Secretory 24CD, isoform C (gho), Drosophila melanogaster

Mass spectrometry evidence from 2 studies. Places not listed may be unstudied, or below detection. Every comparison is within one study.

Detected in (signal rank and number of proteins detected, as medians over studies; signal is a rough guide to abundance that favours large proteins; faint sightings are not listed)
  male accessory gland	no. 320 of 1500 (1 study)
  whole body	no. 970 of 3100 (1 study)
  female reproductive tract	no. 860 of 1700 (1 study)